DICER1 Dicer 1, ribonuclease III in Chlorocebus sabaeus [A0A0D9RE71]

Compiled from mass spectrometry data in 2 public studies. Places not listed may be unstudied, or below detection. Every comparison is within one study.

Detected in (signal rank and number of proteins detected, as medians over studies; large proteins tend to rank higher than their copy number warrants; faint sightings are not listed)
- Vero E6 cells (Chlorocebus sabaeus with Severe acute respiratory syndrome coronavirus 2)  #2400 of 6100 (1 study)
- Vero E6 cells  #2600 of 6100 (1 study)
- COS-7 cells  #5200 of 7900 (1 study)